## Metabolites identified in Pseudo-nitzschia cuspidata cultures treated with jasmonic acid

Pseudo-nitzschia is a genus of marine pennate diatoms, some of whose species make domoic acid, the neurotoxin behind amnesic shellfish poisoning. Cultures of P. cuspidata were given jasmonic acid, an oxylipin hormone that drives defence signalling in land plants, and their metabolites were profiled by liquid chromatography with tandem mass spectrometry on an Orbitrap instrument. Compounds were named by matching fragment spectra to reference libraries.

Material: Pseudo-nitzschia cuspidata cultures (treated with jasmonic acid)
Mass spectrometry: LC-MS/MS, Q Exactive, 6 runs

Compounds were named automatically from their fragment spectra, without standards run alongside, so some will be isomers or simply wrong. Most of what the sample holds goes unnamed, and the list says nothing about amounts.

| compound | runs found in |
| --- | --- |
| Loliolide | 5/6 |
| Domoic acid | 4/6 |
| Kynurenine | 4/6 |
| Lumichrome | 4/6 |
| CAR 2:0 | 3/6 |
| Dihydroactinidiolide | 2/6 |
| Fucoxanthin | 2/6 |
| Glycyl-phenylalanine | 2/6 |
| N-Geranylglutamic acid | 2/6 |
| N6-Succinyladenosine | 2/6 |
| Pantothenic acid | 2/6 |

Domoic acid was found together with N-geranylglutamic acid, an early intermediate in its biosynthesis that forms when a geranyl group is joined to glutamate. Loliolide and dihydroactinidiolide are breakdown products of carotenoids and sit alongside fucoxanthin, the main light-harvesting carotenoid of diatoms. The study does not make clear whether cells, spent medium or both were analysed.